# Chlamydomonas reinhardtii CHLRE_02g101350v5 (Ribosomal protein)

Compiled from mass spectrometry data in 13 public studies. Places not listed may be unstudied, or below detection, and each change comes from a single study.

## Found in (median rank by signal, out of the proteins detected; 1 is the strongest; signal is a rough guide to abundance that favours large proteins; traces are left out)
cultured cells [rank 160 of 2600 (11 studies, middle half 130 to 290)]

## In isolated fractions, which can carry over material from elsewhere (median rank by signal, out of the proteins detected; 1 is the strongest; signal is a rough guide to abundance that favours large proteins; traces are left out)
cultured cells, thylakoids [rank 160 of 2200 (1 study)]
cultured cells, membranes [rank 400 of 1800 (1 study)]

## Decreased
Chlamydomonas reinhardtii CC-4349 cells grown photoautotrophically | very low CO2 (24 h) vs high CO2, in wild type | 1.5-fold (n=6)